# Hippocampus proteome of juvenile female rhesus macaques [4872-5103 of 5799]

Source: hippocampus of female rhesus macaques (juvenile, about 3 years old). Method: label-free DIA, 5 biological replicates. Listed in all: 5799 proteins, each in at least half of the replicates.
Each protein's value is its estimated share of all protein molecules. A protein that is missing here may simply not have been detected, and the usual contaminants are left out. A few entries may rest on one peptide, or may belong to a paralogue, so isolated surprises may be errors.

gene_or_accession	protein	share (ppm)	found_in
RAB28	RAB28, member RAS onco family	3.9	5/5
STX18	Syntaxin-18	3.9	5/5
SCOC	Short coiled-coil protein	3.9	5/5
A0A1D5Q5K0		3.9	4/5
A0A1D5QHF6		3.9	4/5
G7MSK1		3.9	3/5
F7GSE6		3.9	5/5
RAD54L2	Helicase ARIP4	3.9	5/5
EGK_06155	Transmembrane protein 132A	3.9	5/5
A0A1D5QJL0		3.9	5/5
A0A1D5QZN6		3.9	5/5
SMC3	Structural maintenance of chromosomes protein	3.9	5/5
SPNS1	Protein spinster homolog 1	3.9	3/5
ARMC9	LisH domain-containing protein ARMC9	3.9	5/5
ZYG11B	Protein zyg-11 homolog B	3.9	5/5
TIMM21	Mitochondrial import inner membrane translocase subunit Tim21	3.9	5/5
CCDC47	PAT complex subunit CCDC47	3.9	5/5
ENKD1	Glucose-fructose oxidoreductase domain-containing protein 2	3.9	5/5
PTPRK	Receptor-type tyrosine-protein phosphatase kappa	3.9	5/5
CNOT9	CCR4-NOT transcription complex subunit 9	3.9	5/5
STYXL1	Serine/threonine/tyrosine interacting like 1	3.9	5/5
FERRY3	FERRY endosomal RAB5 effector complex subunit 3	3.9	5/5
F7BC73	15-oxoprostaglandin 13-reductase	3.9	3/5
AOC3	Amine oxidase	3.9	5/5
GPSM1	G-protein-signaling modulator 1	3.9	5/5
ERBIN	Erbin	3.8	5/5
OTUD7B	OTU domain-containing protein 7B	3.8	5/5
ATP11A	Phospholipid-transporting ATPase	3.8	4/5
PCDH17	Protocadherin-17	3.8	5/5
RETREG1	Reticulophagy regulator 1	3.8	4/5
HDAC5	Histone deacetylase	3.8	5/5
TMCC2	Transmembrane and coiled-coil domain family 2	3.8	5/5
ANKH	ANKH inorganic pyrophosphate transport regulator	3.8	5/5
A0A1D5QV47		3.8	5/5
SPTLC1	Serine palmitoyltransferase 1	3.8	5/5
EGK_12249	NCBP2 antisense 2 (head to head)	3.8	5/5
EGK_19777	ATP-dependent RNA helicase SUPV3L1, mitochondrial	3.8	5/5
USP24	Ubiquitin carboxyl-terminal hydrolase 24	3.8	5/5
CPD	Carboxypeptidase D	3.8	5/5
A0A1D5RG16		3.8	5/5
CAVIN2	Caveolae associated protein 2	3.8	5/5
FAM81A	Family with sequence similarity 81 member A	3.8	5/5
PGPEP1	Pyroglutamyl-peptidase I	3.8	5/5
UEVLD	UEV and lactate/malate dehyrogenase domains	3.8	5/5
A0A1D5R039		3.8	5/5
KANK1	KN motif and ankyrin repeat domains 1	3.8	5/5
HECA	Hdc homolog, cell cycle regulator	3.8	5/5
HEATR5B	HEAT repeat-containing protein 5B	3.8	5/5
EGK_02484	E3 ubiquitin-protein ligase	3.8	5/5
F7HEK8		3.8	5/5
EGK_04183	Protein phosphatase	3.8	5/5
ITGAM	Integrin subunit alpha M	3.7	5/5
EGK_08271	Smith-Magenis syndrome chromosomal region candidate gene 8 protein	3.7	5/5
AGTPBP1	Cytosolic carboxypeptidase 1	3.7	5/5
SETD7	Histone-lysine N-methyltransferase SETD7	3.7	5/5
LRRFIP1	LRR binding FLII interacting protein 1	3.7	5/5
PEX16	Peroxisomal membrane protein PEX16	3.7	5/5
DDR1	Epithelial discoidin domain-containing receptor 1	3.7	5/5
A0A1D5QN10		3.7	5/5
ANKDD1A	Ankyrin repeat and death domain containing 1A	3.7	5/5
F7DGG4		3.7	5/5
TMEFF1	Tomoregulin-1	3.7	5/5
TYRO3	Tyrosine-protein kinase receptor TYRO3	3.7	4/5
A0A1D5RDG2		3.7	3/5
CYP7B1	25/26-hydroxycholesterol 7alpha-hydroxylase	3.7	5/5
ZNRF2	E3 ubiquitin-protein ligase ZNRF2	3.7	5/5
AFG1L	AFG1-like ATPase	3.7	5/5
EGK_18436	Protein sel-1 homolog 1	3.7	5/5
METTL26	Methyltransferase-like 26	3.7	5/5
A0A1D5Q686		3.7	5/5
TIAM1	TIAM Rac1 associated GEF 1	3.7	5/5
B4GALNT1	Beta-1,4 N-acetylgalactosaminyltransferase	3.7	4/5
A0A1D5QGK1		3.7	5/5
VTN	Vitronectin	3.7	5/5
A0A1D5QWW6		3.7	5/5
A0A1D5QDA6		3.7	5/5
A0A1D5R6B2		3.7	5/5
F7BTC4		3.7	5/5
SPTLC2	serine C-palmitoyltransferase	3.7	5/5
CP	Ceruloplasmin	3.7	4/5
G7MI49		3.7	5/5
PITPNB	Phosphatidylinositol transfer protein beta isoform	3.7	4/5
A0A1D5R2B9		3.7	4/5
PALD1	Paladin	3.7	5/5
TERF2	Telomeric repeat-binding factor 2	3.7	5/5
MICALL2	MICAL like 2	3.7	5/5
EGK_01337	Integrator complex subunit 3	3.7	5/5
DPH2	2-(3-amino-3-carboxypropyl)histidine synthase subunit 2	3.7	5/5
TBC1D1	TBC1 domain family member 1	3.7	5/5
ADGRA1	Adhesion G protein-coupled receptor A1	3.7	5/5
HECTD1	E3 ubiquitin-protein ligase	3.7	5/5
GRAMD1B	GRAM domain containing 1B	3.7	5/5
GNPAT	Dihydroxyacetone phosphate acyltransferase	3.7	5/5
CPS1	Carbamoyl-phosphate synthase [ammonia], mitochondrial	3.7	5/5
FUT8	Alpha-(1,6)-fucosyltransferase	3.6	5/5
A0A1D5RCD0		3.6	5/5
F6Z9D7		3.6	5/5
F6YF04		3.6	5/5
TRADD	Tumor necrosis factor receptor type 1-associated DEATH domain protein	3.6	5/5
LRIG1	Leucine rich repeats and immunoglobulin like domains 1	3.6	5/5
PLP2	Proteolipid protein 2	3.6	3/5
WSB2	WD repeat and SOCS box-containing protein 2	3.6	5/5
EGK_05659	E3 SUMO-protein ligase RanBP2	3.6	5/5
HDGFL2	Hepatoma-derived growth factor-related protein 2	3.6	5/5
LSM14B	LSM family member 14B	3.6	5/5
ALYREF	Aly/REF export factor	3.6	4/5
ANKRD63	Ankyrin repeat domain 63	3.6	3/5
F6VEP0		3.6	4/5
RPRD1A	Regulation of nuclear pre-mRNA domain-containing protein	3.6	5/5
EHBP1	EH domain binding protein 1	3.6	5/5
ANAPC4	Anaphase-promoting complex subunit 4	3.6	5/5
NDN	Necdin	3.6	4/5
SLC33A1	Acetyl-coenzyme A transporter 1	3.6	4/5
MON1A	Vacuolar fusion protein MON1 homolog	3.6	5/5
SLC2A13	Proton myo-inositol cotransporter	3.6	5/5
TIA1	TIA1 cytotoxic granule associated RNA binding protein	3.6	5/5
F6RD69		3.6	5/5
THSD7A	Thrombospondin type-1 domain-containing protein 7A	3.6	5/5
MRI1	Methylthioribose-1-phosphate isomerase	3.6	5/5
CLMN	Calmin	3.6	5/5
TCERG1	Transcription elongation regulator 1	3.6	5/5
EGFR	Receptor protein-tyrosine kinase	3.6	5/5
RETSAT	All-trans-retinol 13,14-reductase	3.6	5/5
EGK_19708	Catechol O-methyltransferase domain-containing protein 1	3.6	4/5
INPP5F	Inositol polyphosphate-5-phosphatase F	3.6	5/5
LOC711939	Contactin-associated protein-like 3	3.6	5/5
YME1L1	ATP-dependent zinc metalloprotease YME1L1	3.6	5/5
RAD50	DNA repair protein RAD50	3.6	5/5
FOLR1	Folate receptor alpha	3.6	5/5
POLR1D	DNA-directed RNA polymerases I and III subunit RPAC2	3.6	3/5
OSBPL10	Oxysterol-binding protein	3.6	5/5
B3GAT3	Galactosylgalactosylxylosylprotein 3-beta-glucuronosyltransferase	3.6	4/5
A0A1D5QJ12		3.6	5/5
A0A1D5R7Q3		3.6	5/5
EGK_09053	RNA binding protein fox-1 homolog 3	3.6	4/5
S100A4	Protein S100	3.5	5/5
A0A1D5RA99		3.5	5/5
TMEM63B	Transmembrane protein 63B	3.5	5/5
ATXN2	Ataxin 2	3.5	5/5
TDP2	Tyrosyl-DNA phosphodiesterase 2	3.5	5/5
GATC	Glutamyl-tRNA(Gln) amidotransferase subunit C, mitochondrial	3.5	5/5
ITGB5	Integrin beta	3.5	5/5
MSMO1	C-4 methylsterol oxidase isoform 1	3.5	5/5
ADCK5	AarF domain containing kinase 5	3.5	5/5
RNF170	E3 ubiquitin-protein ligase RNF170	3.5	5/5
NQO2	Ribosyldihydronicotinamide dehydrogenase [quinone]	3.5	5/5
A0A1D5Q4K0		3.5	4/5
TRMT1	tRNA (guanine(26)-N(2))-dimethyltransferase	3.5	5/5
RTKN	Rhotekin	3.5	4/5
STAM2	Signal transducing adaptor molecule 2	3.5	5/5
F7F069		3.5	5/5
EGK_04781	Tensin-1	3.5	5/5
FNDC3A	Fibronectin type-III domain-containing protein 3A	3.5	5/5
DCUN1D3	DCN1-like protein	3.5	5/5
LRRC8D	Volume-regulated anion channel subunit LRRC8D	3.5	5/5
VLDLR	Very low-density lipoprotein receptor	3.5	5/5
A0A1D5Q4L8		3.5	5/5
A0A1D5Q1Q3		3.5	5/5
A0A1D5RHH2		3.5	4/5
F13A1	Coagulation factor XIII A chain	3.5	5/5
FBXL8	F-box/LRR-repeat protein 8	3.5	5/5
ORM1	Alpha-1-acid glycoprotein	3.5	5/5
HEBP2	Heme-binding protein 2	3.5	5/5
NAT10	RNA cytidine acetyltransferase	3.5	4/5
LOC722485	Aldo-keto reductase family 1 member C8	3.5	5/5
ACACB	acetyl-CoA carboxylase	3.5	3/5
GRK5	G protein-coupled receptor kinase	3.5	5/5
ENTPD5	nucleoside diphosphate phosphatase	3.4	3/5
SLC39A12	Zinc transporter ZIP12	3.4	5/5
EGK_15444	D-aspartate oxidase	3.4	5/5
MAP4K2	Mitogen-activated protein kinase kinase kinase kinase	3.4	5/5
LRRC4C	Leucine rich repeat containing 4C	3.4	5/5
F7EEB8		3.4	5/5
ASPHD1	Aspartate beta-hydroxylase domain containing 1	3.4	5/5
A0A1D5RKQ4		3.4	5/5
CUL9	Cullin 9	3.4	5/5
A0A1D5R394	Large ribosomal subunit protein bL27m	3.4	5/5
MYO1B	Unconventional myosin-Ib	3.4	5/5
NUP133	Nucleoporin 133	3.4	5/5
NEIL2	Endonuclease 8-like 2	3.4	3/5
UVRAG	UV radiation resistance associated	3.4	5/5
PTK7	Inactive tyrosine-protein kinase 7	3.4	5/5
TBC1D23	TBC1 domain family member 23	3.4	5/5
GBF1	Golgi-specific brefeldin A-resistance guanine nucleotide exchange factor 1	3.4	5/5
EFHA2	EF-hand domain-containing family member A2	3.4	5/5
TRUB1	Pseudouridylate synthase TRUB1	3.4	5/5
A0A1D5QV48		3.4	4/5
PPM1G	protein-serine/threonine phosphatase	3.4	5/5
EGK_08266	RNA demethylase ALKBH5	3.4	4/5
NSG2	Neuron-specific protein family member 2	3.4	5/5
RARS2	Probable arginine--tRNA ligase, mitochondrial	3.4	5/5
WDR5	WD repeat domain 5	3.4	5/5
A0A1D5QKY5		3.4	5/5
DIAPH1	Protein diaphanous homolog 1	3.3	5/5
MMAA	Metabolism of cobalamin associated A	3.3	5/5
DVL1	Dishevelled segment polarity protein 1	3.3	5/5
LPGAT1	Lysophosphatidylglycerol acyltransferase 1	3.3	5/5
DUSP22	JNK pathway associated phosphatase	3.3	5/5
A0A1D5QPG3		3.3	4/5
SUN1	SUN domain-containing protein 1 isoform a	3.3	5/5
RHOBTB3	Rho-related BTB domain-containing protein 3	3.3	5/5
KIF13B	Kinesin family member 13B	3.3	4/5
PAAF1	Proteasomal ATPase associated factor 1	3.3	5/5
TAX1BP1	Tax1 binding protein 1	3.3	4/5
BMERB1	BMERB domain containing 1	3.3	4/5
SDK2	Sidekick cell adhesion molecule 2	3.3	4/5
MAD2L1BP	MAD2L1 binding protein	3.3	5/5
SSBP4	Single-stranded DNA-binding protein 4 isoform a	3.3	5/5
TBC1D22A	TBC1 domain family member 22A	3.3	4/5
PPP6R3	Protein phosphatase 6 regulatory subunit 3	3.3	5/5
IQGAP2	IQ motif containing GTPase activating protein 2	3.3	5/5
EGK_19885	pantothenate kinase	3.3	5/5
GDPD2	Glycerophosphodiester phosphodiesterase domain containing 2	3.3	5/5
FBP1	Fructose-1,6-bisphosphatase 1	3.3	5/5
PPM1L	Protein phosphatase 1L	3.3	5/5
FBXO42	F-box protein 42	3.3	5/5
F7GI31		3.3	5/5
EGK_19801	RUN and FYVE domain-containing protein 2	3.3	5/5
F7BNM4		3.3	5/5
PHACTR2	Phosphatase and actin regulator	3.3	5/5
DECR2	Peroxisomal 2,4-dienoyl-CoA reductase [(3E)-enoyl-CoA-producing]	3.3	4/5
CFD	Complement factor D	3.3	5/5
NUP62	Nuclear pore glycoprotein p62	3.3	5/5
MRPS6	Small ribosomal subunit protein bS6m	3.3	5/5
PTPRT	protein-tyrosine-phosphatase	3.3	5/5
METTL4	Methyltransferase 4, N6-adenosine	3.3	5/5
MAP3K7	Mitogen-activated protein kinase kinase kinase 7	3.3	5/5
EGK_15226	Synaptojanin-2	3.3	4/5
RINT1	RAD50-interacting protein 1	3.3	5/5
MYOF	Myoferlin	3.3	4/5
RASA2	Ras GTPase-activating protein 2	3.3	5/5
A0A1D5Q7F5		3.3	5/5